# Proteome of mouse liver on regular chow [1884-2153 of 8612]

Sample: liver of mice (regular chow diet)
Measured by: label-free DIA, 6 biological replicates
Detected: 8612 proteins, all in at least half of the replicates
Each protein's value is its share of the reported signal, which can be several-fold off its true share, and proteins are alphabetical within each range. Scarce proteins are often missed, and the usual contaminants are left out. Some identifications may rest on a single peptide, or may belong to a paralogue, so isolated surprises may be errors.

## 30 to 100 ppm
Abcc6
Abhd6
Acot8
Acox3
Afg3l1
Arpp19
Atp5mg
Atxn7l3b
Aup1
Bag6
Bche
Bet1
Bola2
Bzw2
C6
C8g
C9
Ca8
Cacybp
Calm1/Calm2/Calm3
Cavin2
Cbx1
Cd82
Cfb
Cfhr4
Cfi
Cgn
Chpt1
Ckb
Clptm1
Cnbp
Cnn3
Cnpy3
Cpne1
Crat
Crk
Cryl1
Cse1l
Csnk2b
Csrp1
Ctbp1
Cyp4f13
Czib
Dcps
Ddx19b
Ddx6
Dguok
Dhrs11
Dhrs7b
Dnajc1
Dsg2
Efl1
Ehd4
Eif2b2
Eif2b5
Epb41l2
Erg28
Erlin1
Ero1b
Etfrf1
Fam234a
Fam98c
Fitm2
Fkbp5
Fkbp8
Fn3k
Fxr1
Grb2
Guk1
Hacd2
Ighg2c
Igtp
Ilvbl
Isca2
Ist1
Lpgat1
Lpp
Lrrc47
Lsr
Manba
Maoa
Mob1b/Mob1a
Mocs1
Mov10
Mpdu1
Mpp1
Mrpl10
Mrpl11
Mrpl21
Mrpl28
Mrpl50
Mrps21
Mrps22
Mrps7
Mrrf
Mthfs
Mtnd5
Mtpn
Myo6
Nceh1
Nek7
Nherf2
Nptn
Nudt2
Nudt5
Nudt8
Numb
Pabpn1
Pak2
Pdxdc1
Pepd
Pex19
Pfas
Pnpt1
Ppat
Prkaca
Prkag1
Psmb10
Ptcd3
Ptpa
Rap2c
Rbm10
Rbm8a
Rbpms2
Sco2
Sec16b
Sel1l
Sepsecs
Septin11
Slirp
Snap23
Ssr3
Steap3
Stx4
Sub1
Synj1
Tapbp
Tha1
Thrap3
Tinagl1
Tk2
Tlcd4
Tmem33
Tmod3
Tmpo
Tstd3
Ubqln1
Uchl5
Vamp8
Vnn1
Xpo1

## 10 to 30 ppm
Aarsd1
Abcf2
Acbd3
Actl6a
Ada
Adrm1
Apoa5
Apoc4
Araf
Arl6ip1
Asns
Aurkaip1
Bcl2l13
Bco2
Bin1
Ca14
Capn1
Casp6
Casp8
Chkb
Chp1
Clpb
Col3a1
Commd2
Coq5
Cpsf6
Crkl
Cryzl2
Csk
Csnk2a1
Cyp4b1
Dnajb6
Dpp7
Dync1li1
Dynll1/Dynll2
Dynlrb1
Eef1e1
Eftud2
Eif2b1
Epn1
Fubp1
Gabarapl1
Galns
Gas2
Gfm2
Ggact
Gna11
Hmgb3
Hnrnpr
Hp1bp3
Ighm
Kif5b
L3hypdh
Lgals1
Lsm8
Lyplal1
Metap2
Mocos
Mrpl2
Mrpl46
Mrpl9
Mrps28
Mrps35
Msmo1
Naa10
Naa35
Ndufaf1
Nhlrc2
Nploc4
Nsun2
Osbpl8
Oxa1l
Palld
Pam16
Pank1
Pcmt1
Pex3
Pex6
Pfdn1
Pfkm
Pla2g12b
Plxnb2
Ppil1
Prpf40a
Psmd8
Ptpn11
Ptpn6
Pygb
Q5EBG8 (Uncharacterized protein C1orf50 homolog)
Rabggta
Rbm14
Rbm25
Rnaset2a/Rnaset2b
Rpl22l1
Rtn4ip1
Serpinb6
Serpinf2
Sf3b3
Sf3b6
Sfxn5
Slc4a4
Slc6a13
Smap2
Stim1
Tapbpl
Tcirg1
Thtpa
Tjp1
Top1
Top2b
Tpk1
Tpr
Trappc5
Ubr4
Uchl3
Ufc1
Ufsp2
Xpnpep3
Znf207